**Protein abundance in human HEK293 Jump-In T-REx cells (1 to 388 of 10883)**

HEK293 cells derive from human embryonic kidney and are widely used for protein expression. This Jump-In T-REx variant carries a landing site and a tetracycline-inducible system for placing transgenes, here transporters of the solute carrier (SLC) family. Parental cells were grown to confluence in standard serum-containing medium, lysed whole, digested with trypsin and fractionated at high pH before label-free LC-MS/MS.

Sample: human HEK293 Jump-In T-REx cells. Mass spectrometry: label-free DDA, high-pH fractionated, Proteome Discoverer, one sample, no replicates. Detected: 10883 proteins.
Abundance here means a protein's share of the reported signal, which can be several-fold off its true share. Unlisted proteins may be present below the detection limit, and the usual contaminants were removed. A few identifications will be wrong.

| Rank | Gene | Protein | Abundance (%) |
| --- | --- | --- | --- |
| 1 | EEF2 | Elongation factor 2 | 1.3 |
| 2 | FASN | Fatty acid synthase | 1 |
| 3 | ENO1 | Alpha-enolase | 0.85 |
| 4 | VIM | Vimentin | 0.73 |
| 5 | GAPDH | Glyceraldehyde-3-phosphate dehydrogenase | 0.68 |
| 6 | PKM | Pyruvate kinase PKM | 0.66 |
| 7 | ACTB | Actin, cytoplasmic 1 | 0.65 |
| 8 | H4C1 | Histone H4 | 0.58 |
| 9 | HSPD1 | 60 kDa heat shock protein, mitochondrial | 0.54 |
| 10 | HSPA1B | Heat shock 70 kDa protein 1B | 0.54 |
| 11 | CKB | Creatine kinase B-type | 0.52 |
| 12 | HSPA8 | Heat shock cognate 71 kDa protein | 0.51 |
| 13 | FLNA | Filamin-A | 0.48 |
| 14 | HSP90AA1 | Heat shock protein HSP 90-alpha | 0.47 |
| 15 | LDHB | L-lactate dehydrogenase B chain | 0.39 |
| 16 | HNRNPM | Heterogeneous nuclear ribonucleoprotein M | 0.39 |
| 17 | HSP90AB1 | Heat shock protein HSP 90-beta | 0.38 |
| 18 | HNRNPU | Heterogeneous nuclear ribonucleoprotein U | 0.35 |
| 19 | DYNC1H1 | Cytoplasmic dynein 1 heavy chain 1 | 0.34 |
| 20 | CCT8 | T-complex protein 1 subunit theta | 0.34 |
| 21 | ATP5F1B | ATP synthase F(1) complex subunit beta, mitochondrial | 0.33 |
| 22 | PARP1 | Poly [ADP-ribose] polymerase 1 | 0.33 |
| 23 | NCL | Nucleolin | 0.33 |
| 24 | ATP5F1A | ATP synthase F(1) complex subunit alpha, mitochondrial | 0.33 |
| 25 | PRKDC | DNA-dependent protein kinase catalytic subunit | 0.32 |
| 26 | HNRNPA2B1 | Heterogeneous nuclear ribonucleoproteins A2/B1 | 0.32 |
| 27 | VCP | Transitional endoplasmic reticulum ATPase | 0.31 |
| 28 | UBA1 | Ubiquitin-like modifier-activating enzyme 1 | 0.31 |
| 29 | MYH9 | Myosin-9 | 0.3 |
| 30 | HSPA5 | Endoplasmic reticulum chaperone BiP | 0.29 |
| 31 | CCT2 | T-complex protein 1 subunit beta | 0.28 |
| 32 | TKT | Transketolase | 0.28 |
| 33 | SPTAN1 | Spectrin alpha chain, non-erythrocytic 1 | 0.28 |
| 34 | MTHFD1 | C-1-tetrahydrofolate synthase, cytoplasmic | 0.28 |
| 35 | TLN1 | Talin-1 | 0.28 |
| 36 | HSPA9 | Stress-70 protein, mitochondrial | 0.27 |
| 37 | DHX9 | ATP-dependent RNA helicase A | 0.27 |
| 38 | CCT3 | T-complex protein 1 subunit gamma | 0.26 |
| 39 | ACLY | ATP-citrate synthase | 0.26 |
| 40 | HNRNPK | Heterogeneous nuclear ribonucleoprotein K | 0.26 |
| 41 | CCT5 | T-complex protein 1 subunit epsilon | 0.26 |
| 42 | HNRNPC | Heterogeneous nuclear ribonucleoproteins C1/C2 | 0.26 |
| 43 | RPS3A | Small ribosomal subunit protein eS1 | 0.25 |
| 44 | RPL4 | Large ribosomal subunit protein uL4 | 0.24 |
| 45 | NPM1 | Nucleophosmin | 0.24 |
| 46 | XRCC6 | X-ray repair cross-complementing protein 6 | 0.24 |
| 47 | RPS3 | Small ribosomal subunit protein uS3 | 0.23 |
| 48 | TPI1 | Triosephosphate isomerase | 0.23 |
| 49 | EEF1G | Elongation factor 1-gamma | 0.23 |
| 50 | YWHAE | 14-3-3 protein epsilon | 0.23 |
| 51 | CLTC | Clathrin heavy chain 1 | 0.22 |
| 52 | PA2G4 | Proliferation-associated protein 2G4 | 0.22 |
| 53 | SPTBN1 | Spectrin beta chain, non-erythrocytic 1 | 0.21 |
| 54 | ACTN4 | Alpha-actinin-4 | 0.21 |
| 55 | CCT4 | T-complex protein 1 subunit delta | 0.21 |
| 56 | CAD | Multifunctional protein CAD | 0.21 |
| 57 | GPI | Glucose-6-phosphate isomerase | 0.2 |
| 58 | LDHA | L-lactate dehydrogenase A chain | 0.2 |
| 59 | RPSA | Small ribosomal subunit protein uS2 | 0.2 |
| 60 | CCT7 | T-complex protein 1 subunit eta | 0.2 |
| 61 | PGK1 | Phosphoglycerate kinase 1 | 0.2 |
| 62 | PDIA3 | Protein disulfide-isomerase A3 | 0.19 |
| 63 | HSP90B1 | Endoplasmin | 0.19 |
| 64 | GCN1 | Stalled ribosome sensor GCN1 | 0.19 |
| 65 | RPS2 | Small ribosomal subunit protein uS5 | 0.19 |
| 66 | RPL3 | Large ribosomal subunit protein uL3 | 0.19 |
| 67 | P4HB | Protein disulfide-isomerase | 0.19 |
| 68 | MDH2 | Malate dehydrogenase, mitochondrial | 0.18 |
| 69 | NONO | Non-POU domain-containing octamer-binding protein | 0.18 |
| 70 | SFPQ | Splicing factor, proline- and glutamine-rich | 0.18 |
| 71 | CALR | Calreticulin | 0.18 |
| 72 | EPRS1 | Bifunctional glutamate/proline--tRNA ligase | 0.18 |
| 73 | RAN | GTP-binding nuclear protein Ran | 0.18 |
| 74 | CCT6A | T-complex protein 1 subunit zeta | 0.17 |
| 75 | RPL8 | Large ribosomal subunit protein uL2 | 0.17 |
| 76 | EIF3A | Eukaryotic translation initiation factor 3 subunit A | 0.17 |
| 77 | ILF3 | Interleukin enhancer-binding factor 3 | 0.17 |
| 78 | SNRNP200 | U5 small nuclear ribonucleoprotein 200 kDa helicase | 0.17 |
| 79 | FKBP4 | Peptidyl-prolyl cis-trans isomerase FKBP4 | 0.17 |
| 80 | HNRNPA3 | Heterogeneous nuclear ribonucleoprotein A3 | 0.17 |
| 81 | RPL7A | Large ribosomal subunit protein eL8 | 0.17 |
| 82 | VCL | Vinculin | 0.17 |
| 83 | LRPPRC | Leucine-rich PPR motif-containing protein, mitochondrial | 0.17 |
| 84 | GART | Trifunctional purine biosynthetic protein adenosine-3 | 0.16 |
| 85 | XRCC5 | X-ray repair cross-complementing protein 5 | 0.16 |
| 86 | RPL6 | Large ribosomal subunit protein eL6 | 0.16 |
| 87 | RPS19 | Small ribosomal subunit protein eS19 | 0.16 |
| 88 | RPL23A | Large ribosomal subunit protein uL23 | 0.16 |
| 89 | RPL18 | Large ribosomal subunit protein eL18 | 0.16 |
| 90 | TCP1 | T-complex protein 1 subunit alpha | 0.16 |
| 91 | TRIM28 | Transcription intermediary factor 1-beta | 0.16 |
| 92 | RPS8 | Small ribosomal subunit protein eS8 | 0.16 |
| 93 | EIF4A1 | Eukaryotic initiation factor 4A-I | 0.16 |
| 94 | RPS9 | Small ribosomal subunit protein uS4 | 0.15 |
| 95 | RPL10 | Large ribosomal subunit protein uL16 | 0.15 |
| 96 | PDIA4 | Protein disulfide-isomerase A4 | 0.15 |
| 97 | RACK1 | Small ribosomal subunit protein RACK1 | 0.15 |
| 98 | RPL5 | Large ribosomal subunit protein uL18 | 0.15 |
| 99 | RPLP0 | Large ribosomal subunit protein uL10 | 0.15 |
| 100 | HMGB1 | High mobility group protein B1 | 0.15 |
| 101 | LMNB1 | Lamin-B1 | 0.15 |
| 102 | PHGDH | D-3-phosphoglycerate dehydrogenase | 0.15 |
| 103 | FLNB | Filamin-B | 0.15 |
| 104 | HNRNPL | Heterogeneous nuclear ribonucleoprotein L | 0.15 |
| 105 | SHMT2 | Serine hydroxymethyltransferase, mitochondrial | 0.15 |
| 106 | PCBP1 | Poly(rC)-binding protein 1 | 0.14 |
| 107 | RPS11 | Small ribosomal subunit protein uS17 | 0.14 |
| 108 | KRT8 | Keratin, type II cytoskeletal 8 | 0.14 |
| 109 | DDX17 | Probable ATP-dependent RNA helicase DDX17 | 0.14 |
| 110 | RPS18 | Small ribosomal subunit protein uS13 | 0.14 |
| 111 | MATR3 | Matrin-3 | 0.14 |
| 112 | HSPA4 | Heat shock 70 kDa protein 4 | 0.14 |
| 113 | CAND1 | Cullin-associated NEDD8-dissociated protein 1 | 0.13 |
| 114 | RPL7 | Large ribosomal subunit protein uL30 | 0.13 |
| 115 | SMC1A | Structural maintenance of chromosomes protein 1A | 0.13 |
| 116 | DDX21 | Nucleolar RNA helicase 2 | 0.13 |
| 117 | AHCY | Adenosylhomocysteinase | 0.13 |
| 118 | KPNB1 | Importin subunit beta-1 | 0.13 |
| 119 | RPL17 | Large ribosomal subunit protein uL22 | 0.13 |
| 120 | RPLP2 | Large ribosomal subunit protein P2 | 0.13 |
| 121 | RPS4X | Small ribosomal subunit protein eS4, X isoform | 0.13 |
| 122 | TUFM | Elongation factor Tu, mitochondrial | 0.13 |
| 123 | PPIB | Peptidyl-prolyl cis-trans isomerase B | 0.13 |
| 124 | STIP1 | Stress-induced-phosphoprotein 1 | 0.13 |
| 125 | ATIC | Bifunctional purine biosynthesis protein ATIC | 0.13 |
| 126 | RPL27 | Large ribosomal subunit protein eL27 | 0.13 |
| 127 | PFN1 | Profilin-1 | 0.13 |
| 128 | SSB | Lupus La protein | 0.12 |
| 129 | LMNA | Prelamin-A/C | 0.12 |
| 130 | GDI2 | Rab GDP dissociation inhibitor beta | 0.12 |
| 131 | RPL15 | Large ribosomal subunit protein eL15 | 0.12 |
| 132 | MCM4 | DNA replication licensing factor MCM4 | 0.12 |
| 133 | MYH10 | Myosin-10 | 0.12 |
| 134 | OAT | Ornithine aminotransferase, mitochondrial | 0.12 |
| 135 | H2BC12L | Histone H2B type F-S | 0.12 |
| 136 | PHB1 | Prohibitin 1 | 0.12 |
| 137 | ALDH18A1 | Delta-1-pyrroline-5-carboxylate synthase | 0.12 |
| 138 | TUBB | Tubulin beta chain | 0.12 |
| 139 | PGD | 6-phosphogluconate dehydrogenase, decarboxylating | 0.12 |
| 140 | PPA1 | Inorganic pyrophosphatase | 0.12 |
| 141 | DDX5 | Probable ATP-dependent RNA helicase DDX5 | 0.12 |
| 142 | PRPF8 | Pre-mRNA-processing-splicing factor 8 | 0.11 |
| 143 | PGAM1 | Phosphoglycerate mutase 1 | 0.11 |
| 144 | MKI67 | Proliferation marker protein Ki-67 | 0.11 |
| 145 | GANAB | Neutral alpha-glucosidase AB | 0.11 |
| 146 | RPL23 | Large ribosomal subunit protein uL14 | 0.11 |
| 147 | AHNAK | Neuroblast differentiation-associated protein AHNAK | 0.11 |
| 148 | MCM6 | DNA replication licensing factor MCM6 | 0.11 |
| 149 | SND1 | Staphylococcal nuclease domain-containing protein 1 | 0.11 |
| 150 | RPS13 | Small ribosomal subunit protein uS15 | 0.11 |
| 151 | RPL12 | Large ribosomal subunit protein uL11 | 0.11 |
| 152 | RPL14 | Large ribosomal subunit protein eL14 | 0.11 |
| 153 | HNRNPA1 | Heterogeneous nuclear ribonucleoprotein A1 | 0.11 |
| 154 | CS | Citrate synthase, mitochondrial | 0.11 |
| 155 | PHB2 | Prohibitin-2 | 0.11 |
| 156 | SERBP1 | SERPINE1 mRNA-binding protein 1 | 0.11 |
| 157 | DSP | Desmoplakin | 0.11 |
| 158 | TAGLN2 | Transgelin-2 | 0.11 |
| 159 | SMC3 | Structural maintenance of chromosomes protein 3 | 0.11 |
| 160 | ANXA2 | Annexin A2 | 0.11 |
| 161 | MCM3 | DNA replication licensing factor MCM3 | 0.1 |
| 162 | MCM2 | DNA replication licensing factor MCM2 | 0.1 |
| 163 | IQGAP1 | Ras GTPase-activating-like protein IQGAP1 | 0.1 |
| 164 | ANXA6 | Annexin A6 | 0.1 |
| 165 | EIF4G1 | Eukaryotic translation initiation factor 4 gamma 1 | 0.1 |
| 166 | SF3B1 | Splicing factor 3B subunit 1 | 0.1 |
| 167 | EIF3C | Eukaryotic translation initiation factor 3 subunit C | 0.1 |
| 168 | VDAC2 | Non-selective voltage-gated ion channel VDAC2 | 0.1 |
| 169 | EFTUD2 | 116 kDa U5 small nuclear ribonucleoprotein component | 0.1 |
| 170 | IARS1 | Isoleucine--tRNA ligase, cytoplasmic | 0.1 |
| 171 | LARS1 | Leucine--tRNA ligase, cytoplasmic | 0.099 |
| 172 | MCM5 | DNA replication licensing factor MCM5 | 0.099 |
| 173 | IMPDH2 | Inosine-5'-monophosphate dehydrogenase 2 | 0.098 |
| 174 | DDX46 | Probable ATP-dependent RNA helicase DDX46 | 0.097 |
| 175 | UCHL1 | Ubiquitin carboxyl-terminal hydrolase isozyme L1 | 0.097 |
| 176 | CANX | Calnexin | 0.097 |
| 177 | PFAS | Phosphoribosylformylglycinamidine synthase | 0.097 |
| 178 | HNRNPD | Heterogeneous nuclear ribonucleoprotein D0 | 0.097 |
| 179 | RPL10A | Large ribosomal subunit protein uL1 | 0.096 |
| 180 | RPS14 | Small ribosomal subunit protein uS11 | 0.096 |
| 181 | VARS1 | Valine--tRNA ligase | 0.096 |
| 182 | KHSRP | Far upstream element-binding protein 2 | 0.096 |
| 183 | PSMD2 | 26S proteasome non-ATPase regulatory subunit 2 | 0.096 |
| 184 | RPS16 | Small ribosomal subunit protein uS9 | 0.096 |
| 185 | TARS1 | Threonine--tRNA ligase 1, cytoplasmic | 0.095 |
| 186 | LTA4H | Leukotriene A-4 hydrolase | 0.095 |
| 187 | YWHAZ | 14-3-3 protein zeta/delta | 0.094 |
| 188 | SRRM2 | Serine/arginine repetitive matrix protein 2 | 0.094 |
| 189 | RPL13A | Large ribosomal subunit protein uL13 | 0.094 |
| 190 | NUDC | Nuclear migration protein nudC | 0.094 |
| 191 | HDLBP | Vigilin | 0.094 |
| 192 | MCM7 | DNA replication licensing factor MCM7 | 0.093 |
| 193 | TPR | Nucleoprotein TPR | 0.092 |
| 194 | RPS17 | Small ribosomal subunit protein eS17 | 0.091 |
| 195 | RPS15 | Small ribosomal subunit protein uS19 | 0.091 |
| 196 | PSMD1 | 26S proteasome non-ATPase regulatory subunit 1 | 0.091 |
| 197 | RANBP1 | Ran-specific GTPase-activating protein | 0.091 |
| 198 | PPP2R1A | Serine/threonine-protein phosphatase 2A 65 kDa regulatory subunit A alpha isoform | 0.09 |
| 199 | MDH1 | Malate dehydrogenase, cytoplasmic | 0.09 |
| 200 | NPEPPS | Puromycin-sensitive aminopeptidase | 0.09 |
| 201 | DDX1 | ATP-dependent RNA helicase DDX1 | 0.089 |
| 202 | SF3B3 | Splicing factor 3B subunit 3 | 0.089 |
| 203 | RPL13 | Large ribosomal subunit protein eL13 | 0.089 |
| 204 | SET | Protein SET | 0.089 |
| 205 | ZC3H15 | Zinc finger CCCH domain-containing protein 15 | 0.088 |
| 206 | SYNCRIP | Heterogeneous nuclear ribonucleoprotein Q | 0.088 |
| 207 | SMC2 | Structural maintenance of chromosomes protein 2 | 0.088 |
| 208 | RPS6 | Small ribosomal subunit protein eS6 | 0.088 |
| 209 | RARS1 | Arginine--tRNA ligase, cytoplasmic | 0.087 |
| 210 | HNRNPR | Heterogeneous nuclear ribonucleoprotein R | 0.087 |
| 211 | GOT2 | Aspartate aminotransferase, mitochondrial | 0.087 |
| 212 | PRDX6 | Peroxiredoxin-6 | 0.087 |
| 213 | SMC4 | Structural maintenance of chromosomes protein 4 | 0.086 |
| 214 | DARS1 | Aspartate--tRNA ligase, cytoplasmic | 0.085 |
| 215 | PCNA | Proliferating cell nuclear antigen | 0.085 |
| 216 | PRKCSH | Glucosidase 2 subunit beta | 0.085 |
| 217 | SF3B2 | Splicing factor 3B subunit 2 | 0.085 |
| 218 | PFKP | ATP-dependent 6-phosphofructokinase, platelet type | 0.085 |
| 219 | PARK7 | Parkinson disease protein 7 | 0.085 |
| 220 | ARHGDIA | Rho GDP-dissociation inhibitor 1 | 0.084 |
| 221 | RCC2 | Protein RCC2 | 0.084 |
| 222 | PSAT1 | Phosphoserine aminotransferase | 0.084 |
| 223 | IGF2BP1 | Insulin-like growth factor 2 mRNA-binding protein 1 | 0.084 |
| 224 | RPL22 | Large ribosomal subunit protein eL22 | 0.083 |
| 225 | PRDX2 | Peroxiredoxin-2 | 0.083 |
| 226 | PDIA6 | Protein disulfide-isomerase A6 | 0.083 |
| 227 | SRSF1 | Serine/arginine-rich splicing factor 1 | 0.083 |
| 228 | HMGB2 | High mobility group protein B2 | 0.082 |
| 229 | MYBBP1A | Myb-binding protein 1A | 0.082 |
| 230 | EIF5B | Eukaryotic translation initiation factor 5B | 0.082 |
| 231 | KTN1 | Kinectin | 0.082 |
| 232 | ILF2 | Interleukin enhancer-binding factor 2 | 0.082 |
| 233 | COPA | Coatomer subunit alpha | 0.082 |
| 234 | GSTO1 | Glutathione S-transferase omega-1 | 0.081 |
| 235 | HADHA | Trifunctional enzyme subunit alpha, mitochondrial | 0.081 |
| 236 | HNRNPF | Heterogeneous nuclear ribonucleoprotein F | 0.081 |
| 237 | RANBP2 | E3 SUMO-protein ligase RanBP2 | 0.08 |
| 238 | PAICS | Bifunctional phosphoribosylaminoimidazole carboxylase/phosphoribosylaminoimidazole succinocarboxamide synthetase | 0.08 |
| 239 | CSE1L | Exportin-2 | 0.08 |
| 240 | MAP1B | Microtubule-associated protein 1B | 0.079 |
| 241 | TRAP1 | Heat shock protein 75 kDa, mitochondrial | 0.079 |
| 242 | RPL28 | Large ribosomal subunit protein eL28 | 0.079 |
| 243 | NUMA1 | Nuclear mitotic apparatus protein 1 | 0.078 |
| 244 | EIF3B | Eukaryotic translation initiation factor 3 subunit B | 0.078 |
| 245 | RPS20 | Small ribosomal subunit protein uS10 | 0.077 |
| 246 | GTF2I | General transcription factor II-I | 0.077 |
| 247 | NASP | Nuclear autoantigenic sperm protein | 0.077 |
| 248 | RPS7 | Small ribosomal subunit protein eS7 | 0.077 |
| 249 | RPS5 | Small ribosomal subunit protein uS7 | 0.077 |
| 250 | PSMC2 | 26S proteasome regulatory subunit 7 | 0.077 |
| 251 | KIF5B | Kinesin-1 heavy chain | 0.076 |
| 252 | MARS1 | Methionine--tRNA ligase, cytoplasmic | 0.076 |
| 253 | YARS1 | Tyrosine--tRNA ligase, cytoplasmic | 0.076 |
| 254 | EPPK1 | Epiplakin | 0.076 |
| 255 | EIF4A3 | Eukaryotic initiation factor 4A-III | 0.076 |
| 256 | RBM14 | RNA-binding protein 14 | 0.076 |
| 257 | GLO1 | Lactoylglutathione lyase | 0.075 |
| 258 | G3BP1 | Ras GTPase-activating protein-binding protein 1 | 0.075 |
| 259 | PABPC4 | Polyadenylate-binding protein 4 | 0.074 |
| 260 | DHX15 | ATP-dependent RNA helicase DHX15 | 0.074 |
| 261 | TALDO1 | Transaldolase | 0.074 |
| 262 | HUWE1 | E3 ubiquitin-protein ligase HUWE1 | 0.074 |
| 263 | PTGES3 | Prostaglandin E synthase 3 | 0.074 |
| 264 | DCTN1 | Dynactin subunit 1 | 0.073 |
| 265 | MAT2A | S-adenosylmethionine synthase isoform type-2 | 0.073 |
| 266 | DDB1 | DNA damage-binding protein 1 | 0.073 |
| 267 | MAP4 | Microtubule-associated protein 4 | 0.073 |
| 268 | IMMT | MICOS complex subunit MIC60 | 0.073 |
| 269 | UPF1 | Regulator of nonsense transcripts 1 | 0.073 |
| 270 | SF3A1 | Splicing factor 3A subunit 1 | 0.073 |
| 271 | CFL1 | Cofilin-1 | 0.073 |
| 272 | SLC25A3 | Solute carrier family 25 member 3 | 0.073 |
| 273 | RPL35 | Large ribosomal subunit protein uL29 | 0.072 |
| 274 | ATP1A1 | Sodium/potassium-transporting ATPase subunit alpha-1 | 0.072 |
| 275 | RPS10 | Small ribosomal subunit protein eS10 | 0.072 |
| 276 | RPL19 | Large ribosomal subunit protein eL19 | 0.071 |
| 277 | PABPC1 | Polyadenylate-binding protein 1 | 0.071 |
| 278 | AARS1 | Alanine--tRNA ligase, cytoplasmic | 0.071 |
| 279 | HPRT1 | Hypoxanthine-guanine phosphoribosyltransferase | 0.07 |
| 280 | UBA2 | SUMO-activating enzyme subunit 2 | 0.07 |
| 281 | ACTN1 | Alpha-actinin-1 | 0.069 |
| 282 | QARS1 | Glutamine--tRNA ligase | 0.069 |
| 283 | RPL36 | Large ribosomal subunit protein eL36 | 0.069 |
| 284 | CSDE1 | Cold shock domain-containing protein E1 | 0.069 |
| 285 | HSD17B4 | Peroxisomal multifunctional enzyme type 2 | 0.069 |
| 286 | RPL11 | Large ribosomal subunit protein uL5 | 0.069 |
| 287 | ATP5PO | ATP synthase peripheral stalk subunit OSCP, mitochondrial | 0.069 |
| 288 | C1QBP | Complement component 1 Q subcomponent-binding protein, mitochondrial | 0.068 |
| 289 | CKAP4 | Cytoskeleton-associated protein 4 | 0.067 |
| 290 | EIF5A | Eukaryotic translation initiation factor 5A-1 | 0.067 |
| 291 | TCOF1 | Treacle protein | 0.067 |
| 292 | RPS26 | Small ribosomal subunit protein eS26 | 0.067 |
| 293 | RUVBL2 | RuvB-like 2 | 0.067 |
| 294 | HMGCS1 | Hydroxymethylglutaryl-CoA synthase, cytoplasmic | 0.066 |
| 295 | GMPS | GMP synthase [glutamine-hydrolyzing] | 0.066 |
| 296 | KPNA2 | Importin subunit alpha-1 | 0.066 |
| 297 | ATP2A2 | Sarcoplasmic/endoplasmic reticulum calcium ATPase 2 | 0.066 |
| 298 | RTCB | RNA-splicing ligase RtcB homolog | 0.065 |
| 299 | PTBP1 | Polypyrimidine tract-binding protein 1 | 0.065 |
| 300 | DNMT1 | DNA (cytosine-5)-methyltransferase 1 | 0.065 |
| 301 | DDX39B | Spliceosome RNA helicase DDX39B | 0.065 |
| 302 | HK1 | Hexokinase-1 | 0.065 |
| 303 | RANGAP1 | Ran GTPase-activating protein 1 | 0.065 |
| 304 | HNRNPH1 | Heterogeneous nuclear ribonucleoprotein H | 0.065 |
| 305 | RUVBL1 | RuvB-like 1 | 0.065 |
| 306 | VDAC1 | Non-selective voltage-gated ion channel VDAC1 | 0.065 |
| 307 | RPL32 | Large ribosomal subunit protein eL32 | 0.064 |
| 308 | ANXA5 | Annexin A5 | 0.064 |
| 309 | STRAP | Serine-threonine kinase receptor-associated protein | 0.064 |
| 310 | PSMC5 | 26S proteasome regulatory subunit 8 | 0.064 |
| 311 | RPL27A | Large ribosomal subunit protein uL15 | 0.064 |
| 312 | MACF1 | Microtubule-actin cross-linking factor 1, isoforms 1/2/3/4/5 | 0.064 |
| 313 | OLA1 | Obg-like ATPase 1 | 0.064 |
| 314 | PSMD11 | 26S proteasome non-ATPase regulatory subunit 11 | 0.063 |
| 315 | PLS3 | Plastin-3 | 0.063 |
| 316 | ALDH7A1 | Alpha-aminoadipic semialdehyde dehydrogenase | 0.063 |
| 317 | RSL1D1 | Ribosomal L1 domain-containing protein 1 | 0.063 |
| 318 | NME1 | Nucleoside diphosphate kinase A | 0.063 |
| 319 | EZR | Ezrin | 0.063 |
| 320 | RPS15A | Small ribosomal subunit protein uS8 | 0.063 |
| 321 | RPS23 | Small ribosomal subunit protein uS12 | 0.063 |
| 322 | CAP1 | Adenylyl cyclase-associated protein 1 | 0.062 |
| 323 | RRM1 | Ribonucleoside-diphosphate reductase large subunit | 0.061 |
| 324 | IRS4 | Insulin receptor substrate 4 | 0.061 |
| 325 | FUS | RNA-binding protein FUS | 0.061 |
| 326 | TXN | Thioredoxin | 0.061 |
| 327 | PCBP2 | Poly(rC)-binding protein 2 | 0.061 |
| 328 | NOLC1 | Nucleolar and coiled-body phosphoprotein 1 | 0.061 |
| 329 | DEK | Protein DEK | 0.061 |
| 330 | CKAP5 | Cytoskeleton-associated protein 5 | 0.061 |
| 331 | HSPH1 | Heat shock protein 105 kDa | 0.061 |
| 332 | IPO5 | Importin-5 | 0.06 |
| 333 | LMNB2 | Lamin-B2 | 0.06 |
| 334 | WDR1 | WD repeat-containing protein 1 | 0.06 |
| 335 | PDCD6IP | Programmed cell death 6-interacting protein | 0.06 |
| 336 | ALYREF | THO complex subunit 4 | 0.06 |
| 337 | AIFM1 | Apoptosis-inducing factor 1, mitochondrial | 0.059 |
| 338 | PRDX4 | Peroxiredoxin-4 | 0.059 |
| 339 | FBL | rRNA 2'-O-methyltransferase fibrillarin | 0.059 |
| 340 | UBE2O | (E3-independent) E2 ubiquitin-conjugating enzyme | 0.059 |
| 341 | APEX1 | DNA repair nuclease/redox regulator APEX1 | 0.059 |
| 342 | MSH6 | DNA mismatch repair protein Msh6 | 0.059 |
| 343 | RPL18A | Large ribosomal subunit protein eL20 | 0.058 |
| 344 | MYO6 | Unconventional myosin-VI | 0.058 |
| 345 | PEBP1 | Phosphatidylethanolamine-binding protein 1 | 0.057 |
| 346 | EIF2S1 | Eukaryotic translation initiation factor 2 subunit 1 | 0.057 |
| 347 | BCLAF1 | Bcl-2-associated transcription factor 1 | 0.057 |
| 348 | IDE | Insulin-degrading enzyme | 0.057 |
| 349 | EIF3I | Eukaryotic translation initiation factor 3 subunit I | 0.057 |
| 350 | PSMC6 | 26S proteasome regulatory subunit 10B | 0.057 |
| 351 | HNRNPAB | Heterogeneous nuclear ribonucleoprotein A/B | 0.057 |
| 352 | FUBP1 | Far upstream element-binding protein 1 | 0.056 |
| 353 | ELAVL1 | ELAV-like protein 1 | 0.056 |
| 354 | EEF1B2 | Elongation factor 1-beta | 0.056 |
| 355 | LCP1 | Plastin-2 | 0.056 |
| 356 | ADSS2 | Adenylosuccinate synthetase isozyme 2 | 0.056 |
| 357 | EIF3E | Eukaryotic translation initiation factor 3 subunit E | 0.056 |
| 358 | RPL21 | Large ribosomal subunit protein eL21 | 0.056 |
| 359 | DPYSL2 | Dihydropyrimidinase-related protein 2 | 0.056 |
| 360 | CBR1 | Carbonyl reductase [NADPH] 1 | 0.055 |
| 361 | HSD17B10 | 3-hydroxyacyl-CoA dehydrogenase type-2 | 0.055 |
| 362 | TBCA | Tubulin-specific chaperone A | 0.055 |
| 363 | PDCD11 | Protein RRP5 homolog | 0.055 |
| 364 | SRRT | Serrate RNA effector molecule homolog | 0.055 |
| 365 | ALDOA | Fructose-bisphosphate aldolase A | 0.055 |
| 366 | CALU | Calumenin | 0.054 |
| 367 | RPS25 | Small ribosomal subunit protein eS25 | 0.054 |
| 368 | PSMA7 | Proteasome subunit alpha type-7 | 0.054 |
| 369 | COPB2 | Coatomer subunit beta' | 0.054 |
| 370 | ECHS1 | Enoyl-CoA hydratase, mitochondrial | 0.054 |
| 371 | RAD50 | DNA repair protein RAD50 | 0.054 |
| 372 | ITGB1 | Integrin beta-1 | 0.053 |
| 373 | SEPTIN2 | Septin-2 | 0.053 |
| 374 | SNRNP70 | U1 small nuclear ribonucleoprotein 70 kDa | 0.053 |
| 375 | RPN1 | Dolichyl-diphosphooligosaccharide--protein glycosyltransferase subunit 1 | 0.053 |
| 376 | SF3A3 | Splicing factor 3A subunit 3 | 0.052 |
| 377 | CDK1 | Cyclin-dependent kinase 1 | 0.052 |
| 378 | HYOU1 | Hypoxia up-regulated protein 1 | 0.052 |
| 379 | NSUN2 | RNA cytosine C(5)-methyltransferase NSUN2 | 0.052 |
| 380 | ETFB | Electron transfer flavoprotein subunit beta | 0.052 |
| 381 | FKBP3 | Peptidyl-prolyl cis-trans isomerase FKBP3 | 0.051 |
| 382 | SDHA | Succinate dehydrogenase [ubiquinone] flavoprotein subunit, mitochondrial | 0.051 |
| 383 | UBR4 | E3 ubiquitin-protein ligase UBR4 | 0.051 |
| 384 | IDH1 | Isocitrate dehydrogenase [NADP] cytoplasmic | 0.051 |
| 385 | NAP1L1 | Nucleosome assembly protein 1-like 1 | 0.051 |
| 386 | DNAJC7 | DnaJ homolog subfamily C member 7 | 0.051 |
| 387 | PSMC4 | 26S proteasome regulatory subunit 6B | 0.051 |
| 388 | HSPE1 | 10 kDa heat shock protein, mitochondrial | 0.051 |

The top of the list is made up of translation factors, glycolytic enzymes, chaperones and cytoskeletal proteins, as expected for a fast-growing cultured line. Brain-type creatine kinase (CKB) ranks unusually high, in line with the known neuronal-like features of HEK293 cells; the inducible heat shock protein HSPA1B is also prominent.